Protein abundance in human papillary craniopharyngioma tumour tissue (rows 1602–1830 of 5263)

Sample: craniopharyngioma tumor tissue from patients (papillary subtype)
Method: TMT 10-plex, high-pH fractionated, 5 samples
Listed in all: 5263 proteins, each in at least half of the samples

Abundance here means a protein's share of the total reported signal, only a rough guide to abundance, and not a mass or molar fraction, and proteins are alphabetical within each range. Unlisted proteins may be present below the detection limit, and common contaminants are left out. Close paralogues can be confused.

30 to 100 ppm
Gene or accession	Protein id	Description
A0A0X9UWK7	A0A0X9UWK7	MS-D4 heavy chain variable region
A0A109PW65	A0A109PW65	GCT-A3 light chain variable region
A0A140VJZ1	A0A140VJZ1	Ubiquitinyl hydrolase 1
A0A140VK69	A0A140VK69	Aspartate aminotransferase
A0A140VK72	A0A140VK72	Testis secretory sperm-binding protein Li 199a
A0A140VKB3	A0A140VKB3	Testis secretory sperm-binding protein Li 240mP
A0A1U9X8I7	A0A1U9X8I7	Superkiller complex protein 2
A8K0M6	A8K0M6	cDNA FLJ76697
A8K2N5	A8K2N5	Integrin beta
A8K2W3	A8K2W3	cDNA FLJ78516
AARS1	P49588	Alanine--tRNA ligase, cytoplasmic
ABCC1	P33527	Multidrug resistance-associated protein 1
ACOT13	Q9NPJ3	Acyl-coenzyme A thioesterase 13
ACSF3	Q4G176	Malonate--CoA ligase ACSF3, mitochondrial
AFDN	P55196	Afadin
AHSA1	O95433	Activator of 90 kDa heat shock protein ATPase homolog 1
AKR1C1	Q04828	Aldo-keto reductase family 1 member C1
ALDH16A1	Q8IZ83	Aldehyde dehydrogenase family 16 member A1
ALDH1B1	P30837	Aldehyde dehydrogenase X, mitochondrial
ALDH5A1	P51649	Succinate-semialdehyde dehydrogenase, mitochondrial
AMPD2	A0A024R098	AMP deaminase
ARL8A	Q96BM9	ADP-ribosylation factor-like protein 8A
ARMC10	Q8N2F6	Armadillo repeat-containing protein 10
ASCC3	Q8N3C0	Activating signal cointegrator 1 complex subunit 3
ATP8	A0A096WXL7	ATP synthase protein 8
AUP1	Q9Y679	Lipid droplet-regulating VLDL assembly factor AUP1
B2R4Q7	B2R4Q7	Mitochondrial pyruvate carrier
B2R6J3	B2R6J3	cDNA, FLJ92974, highly similar to Homo sapiens methylmalonic aciduria (cobalamin deficiency) type B(MMAB), mRNA
B2R880	B2R880	cDNA, FLJ93778, highly similar to Homo sapiens CD38 antigen (p45) (CD38), mRNA
B2R9T9	B2R9T9	cDNA, FLJ94551
B2RAH5	B2RAH5	cDNA, FLJ94919, highly similar to Homo sapiens protein phosphatase 1, regulatory (inhibitor) subunit 12A (PPP1R12A), mRNA
B2RD27	B2RD27	cDNA, FLJ96428, highly similar to Homo sapiens proteasome (prosome, macropain) 26S subunit, non-ATPase, 7 (Mov34 homolog) (PSMD7), mRNA
B3KM95	B3KM95	Phosphatidate cytidylyltransferase
B3KML1	B3KML1	cDNA FLJ11308 fis, clone PLACE1010074, highly similar to Sorting nexin-2
B3KPC7	B3KPC7	Actin-related protein 2/3 complex subunit 5
B4DEE5	B4DEE5	Arsenical pump-driving ATPase
B4DRL5	B4DRL5	cDNA FLJ60834, highly similar to Engulfment and cell motility protein 2 (CED-12 homolog A)
B4DWX3	B4DWX3	Importin subunit alpha
B7Z2A4	B7Z2A4	Receptor-type tyrosine-protein phosphatase
B7Z3K9	B7Z3K9	Fructose-bisphosphate aldolase
BCAP29	E9PAJ1	B-cell receptor-associated protein 29, isoform CRA_b
C1QA	P02745	Complement C1q subcomponent subunit A
C4B	A0A140TA29	Complement C4-B
CADM3	Q8N126	Cell adhesion molecule 3
CBX5	P45973	Chromobox protein homolog 5
CDC37	A0A024R7B7	CDC37 cell division cycle 37 homolog (S. cerevisiae), isoform CRA_a
CDH2	A0A024RC42	Cadherin 2, type 1, N-cadherin (Neuronal), isoform CRA_b
CES1	P23141	Liver carboxylesterase 1
CHD4	Q14839	Chromodomain-helicase-DNA-binding protein 4
CLPTM1	O96005	Putative lipid scramblase CLPTM1
CNN2	B4DUT8	Calponin
COPS6	Q7L5N1	COP9 signalosome complex subunit 6
CPNE1	B0QZ18	Copine-1
CRIP2	P52943	Cysteine-rich protein 2
CRKL	P46109	Crk-like protein
CSDE1	O75534	Cold shock domain-containing protein E1
CSNK1D	H7BYT1	Casein kinase I isoform delta
CSNK2B	Q5SRQ6	Casein kinase II subunit beta
CSTB	Q76LA1	CSTB protein
CTSH	P09668	Pro-cathepsin H
CUL3	Q13618	Cullin-3
CYB5A	P00167	Cytochrome b5
DAP3	P51398	Small ribosomal subunit protein mS29
DARS2	A0A024R8Z9	Aspartyl-tRNA synthetase 2 (Mitochondrial), isoform CRA_b
DCTN3	O75935	Dynactin subunit 3
DDX21	Q9NR30	Nucleolar RNA helicase 2
DDX42	Q86XP3	ATP-dependent RNA helicase DDX42
DDX46	A0A0C4DG89	Probable ATP-dependent RNA helicase DDX46
DEK	P35659	Protein DEK
DERA	Q9Y315	Deoxyribose-phosphate aldolase
DHCR24	Q15392	Delta(24)-sterol reductase
DIP2B	Q9P265	Disco-interacting protein 2 homolog B
DKFZp667H197	Q69YJ7	RNA-binding protein 12
DKFZp686C0249	Q5HYM3	Oxysterol-binding protein
DNAJB2	P25686	DnaJ homolog subfamily B member 2
DNM1L	D3DUW5	Dynamin 1-like, isoform CRA_c
DPP7	Q9UHL4	Dipeptidyl peptidase 2
DUT	P33316	Deoxyuridine 5'-triphosphate nucleotidohydrolase, mitochondrial
DYNC1LI1	Q9Y6G9	Cytoplasmic dynein 1 light intermediate chain 1
E9KL30	E9KL30	Proteasome subunit beta type
EEF1E1	O43324	Eukaryotic translation elongation factor 1 epsilon-1
EIF2AK2	P19525	Interferon-induced, double-stranded RNA-activated protein kinase
EIF3D	O15371	Eukaryotic translation initiation factor 3 subunit D
EIF3F	B3KSH1	Eukaryotic translation initiation factor 3 subunit F
EIF3G	O75821	Eukaryotic translation initiation factor 3 subunit G
EIF5B	A0A087WUT6	Eukaryotic translation initiation factor 5B
EMC3	Q9P0I2	ER membrane protein complex subunit 3
ENO2	Q6FHV6	ENO2 protein
EXOC5	A0A0A0MSI8	Exocyst complex component 5
FAF2	Q96CS3	FAS-associated factor 2
FARP1	Q9Y4F1	FERM, ARHGEF and pleckstrin domain-containing protein 1
FECH	P22830	Ferrochelatase, mitochondrial
FERMT2	Q96AC1	Fermitin family homolog 2
FKBP11	Q9NYL4	Peptidyl-prolyl cis-trans isomerase FKBP11
FRAS1	Q86XX4	Extracellular matrix organizing protein FRAS1
FYCO1	Q9BQS8	FYVE and coiled-coil domain-containing protein 1
GALNT5	Q7Z7M9	Polypeptide N-acetylgalactosaminyltransferase 5
GAP43	P17677	Neuromodulin
GNB4	Q9HAV0	Guanine nucleotide-binding protein subunit beta-4
GOLGA3	Q08378	Golgin subfamily A member 3
GOLM2	Q6P4E1	Protein GOLM2
HARS1	P12081	Histidine--tRNA ligase, cytoplasmic
HCFC1	P51610	Host cell factor 1
HDAC2	Q92769	Histone deacetylase 2
HEATR1	B2RWN5	HEAT repeat containing 1
HEL-S-303	V9HW44	Epididymis secretory protein Li 303
HEL-S-80p	V9HW04	Serine/threonine-protein phosphatase
HEL117	V9HWD3	Epididymis luminal protein 117
HTATIP2	Q9BUP3	Protein HTATIP2
HZGJ	Q86YQ0	Dynein axonemal assembly factor 10
IGSF1	Q8N6C5	Immunoglobulin superfamily member 1
IL1RN	P18510	Interleukin-1 receptor antagonist protein
KGD4	P82909	Alpha-ketoglutarate dehydrogenase component 4
KIAA1033	B7ZKT9	KIAA1033 protein
KYAT3	Q6YP21	Kynurenine--oxoglutarate transaminase 3
LBR	A0A024R3R5	Lamin B receptor, isoform CRA_a
LGALS9	O00182	Galectin-9
LMO7	Q8WWI1	LIM domain only protein 7
LTB4DH	A0A024R172	Leukotriene B4 12-hydroxydehydrogenase, isoform CRA_a
LYPLAL1	Q5VWZ2	Lysophospholipase-like protein 1
MAIP1	Q8WWC4	m-AAA protease-interacting protein 1, mitochondrial
MAT2A	P31153	S-adenosylmethionine synthase isoform type-2
MECR	Q9BV79	Enoyl-[acyl-carrier-protein] reductase, mitochondrial
MFAP4	K7ES70	Microfibril-associated glycoprotein 4
MGLL	A0A0C4DFN3	Monoglyceride lipase
MGST1	P10620	Microsomal glutathione S-transferase 1
MLYCD	O95822	Malonyl-CoA decarboxylase, mitochondrial
MPST	P25325	3-mercaptopyruvate sulfurtransferase
MRPL19	P49406	Large ribosomal subunit protein bL19m
MRPL39	Q9NYK5	Large ribosomal subunit protein mL39
MRPL43	Q8N983	Large ribosomal subunit protein mL43
MRPS5	P82675	Small ribosomal subunit protein uS5m
MRPS6	P82932	Small ribosomal subunit protein bS6m
MSR1	B4DDJ5	Macrophage scavenger receptor types I and II
MYDGF	Q969H8	Myeloid-derived growth factor
NAT10	Q9H0A0	RNA cytidine acetyltransferase
NCAM2	O15394	Neural cell adhesion molecule 2
NDNF	Q8TB73	Protein NDNF
NDUFAF2	Q8N183	NADH dehydrogenase [ubiquinone] 1 alpha subcomplex assembly factor 2
NDUFC1	O43677	NADH dehydrogenase [ubiquinone] 1 subunit C1, mitochondrial
NDUFV3	P56181	NADH dehydrogenase [ubiquinone] flavoprotein 3, mitochondrial
NLRX1	Q86UT6	NLR family member X1
NME3	Q13232	Nucleoside diphosphate kinase 3
NPLOC4	Q8TAT6	Nuclear protein localization protein 4 homolog
NTPCR	Q5TDF0	Cancer-related nucleoside-triphosphatase
NUP133	Q8WUM0	Nuclear pore complex protein Nup133
OPTN	A0A0S2Z500	Optineurin isoform 1
ORM2	P19652	Alpha-1-acid glycoprotein 2
PABPC4	Q13310	Polyadenylate-binding protein 4
PAICS	P22234	Bifunctional phosphoribosylaminoimidazole carboxylase/phosphoribosylaminoimidazole succinocarboxamide synthetase
PAK2	Q13177	Serine/threonine-protein kinase PAK 2
PGM2	Q96G03	Phosphopentomutase
PITPNB	P48739	Phosphatidylinositol transfer protein beta isoform
POLR2B	P30876	DNA-directed RNA polymerase II subunit RPB2
PPIL1	Q9Y3C6	Peptidyl-prolyl cis-trans isomerase-like 1
PPP2R2A	P63151	Serine/threonine-protein phosphatase 2A 55 kDa regulatory subunit B alpha isoform
PRKCD	Q05655	Protein kinase C delta type
PSMB4	P28070	Proteasome subunit beta type-4
PSMD14	O00487	26S proteasome non-ATPase regulatory subunit 14
PSMD4	P55036	26S proteasome non-ATPase regulatory subunit 4
PTGES3	B3KUY2	Prostaglandin E synthase 3 (Cytosolic), isoform CRA_c
PTPN6	P29350	Tyrosine-protein phosphatase non-receptor type 6
Q59EE9	Q59EE9	Phosphoinositide phospholipase C
Q59EJ5	Q59EJ5	Glutathione S-transferase
Q59H39	Q59H39	Signal transducer and activator of transcription
Q5U000	Q5U000	Cathepsin Z
Q8N7G1	Q8N7G1	Purine nucleoside phosphorylase
Q9UL71	Q9UL71	Myosin-reactive immunoglobulin heavy chain variable region
RAB27B	O00194	Ras-related protein Rab-27B
RAB35	Q15286	Ras-related protein Rab-35
RAB3A	P20336	Ras-related protein Rab-3A
RAB3GAP1	Q15042	Rab3 GTPase-activating protein catalytic subunit
RAB8A	A0A024R7I3	RAB8A, member RAS oncogene family, isoform CRA_a
RAC2	P15153	Ras-related C3 botulinum toxin substrate 2
RALB	P11234	Ras-related protein Ral-B
RBM25	P49756	RNA-binding protein 25
RBM39	Q14498	RNA-binding protein 39
RBP4	P02753	Retinol-binding protein 4
RHOT2	Q8IXI1	Mitochondrial Rho GTPase 2
ROCK2	O75116	Rho-associated protein kinase 2
RPL37A	P61513	Large ribosomal subunit protein eL43
RPS14	P62263	Small ribosomal subunit protein uS11
RPS20	P60866	Small ribosomal subunit protein uS10
RPS23	A8K517	Ribosomal protein S23, isoform CRA_a
RPS26	P62854	Small ribosomal subunit protein eS26
RPS28	B2R4R9	Small ribosomal subunit protein eS28
SARS2	M0QWZ7	Serine--tRNA ligase, mitochondrial
SBDS	A0A087X020	Ribosome maturation protein SBDS
SCRN1	Q12765	Secernin-1
SEC24B	O95487	Protein transport protein Sec24B
SELENBP1	Q13228	Methanethiol oxidase
SEPT10	B5ME97	Septin 10, isoform CRA_c
SH3GL1	Q99961	Endophilin-A2
SLC12A2	P55011	Solute carrier family 12 member 2
SLC1A5	Q15758	Neutral amino acid transporter B(0)
SLC33A1	O00400	Acetyl-coenzyme A transporter 1
SLFN5	Q08AF3	Schlafen family member 5
SLMAP	Q14BN4	Sarcolemmal membrane-associated protein
SNRPC	A0A0A0MRR7	U1 small nuclear ribonucleoprotein C
SNX5	Q6P5V6	SNX5 protein
SON	P18583	Protein SON
SORBS2	O94875	Sorbin and SH3 domain-containing protein 2
SORD	Q00796	Sorbitol dehydrogenase
SPAG9	O60271	C-Jun-amino-terminal kinase-interacting protein 4
SPARCL1	A0A024RDE1	SPARC-like 1 (Mast9, hevin), isoform CRA_a
SPRYD4	Q8WW59	SPRY domain-containing protein 4
SRP14	P37108	Signal recognition particle 14 kDa protein
SRPX	P78539	Sushi repeat-containing protein SRPX
SRRT	Q9BXP5	Serrate RNA effector molecule homolog
SRSF10	O75494	Serine/arginine-rich splicing factor 10
STEAP4	Q687X5	Metalloreductase STEAP4
STX7	O15400	Syntaxin-7
SUMO3	A8MU27	Small ubiquitin-related modifier 3
SYNGR2	O43760	Synaptogyrin-2
TAOK3	Q9H2K8	Serine/threonine-protein kinase TAO3
TAPBP	A0A0A0MSV9	Tapasin
TBXAS1	A0A0C4DH47	Thromboxane-A synthase
THEM6	Q8WUY1	Protein THEM6
TIMM9	A0A024R648	Translocase of inner mitochondrial membrane 9 homolog (Yeast), isoform CRA_a
TMEM205	Q6UW68	Transmembrane protein 205
TMEM65	Q6PI78	Transmembrane protein 65
TMTC3	Q6ZXV5	Protein O-mannosyl-transferase TMTC3
TNS1	A1L0S7	TNS1 protein
UACA	B7ZKM6	Uveal autoantigen with coiled-coil domains and ankyrin repeats
UQCR10	Q9UDW1	Cytochrome b-c1 complex subunit 9
VBP1	D3DWY7	Prefoldin subunit 3
VPS53	Q5VIR6	Vacuolar protein sorting-associated protein 53 homolog
YARS	A0A0S2Z4R1	Tyrosine--tRNA ligase
YES1	J3QRU1	Tyrosine-protein kinase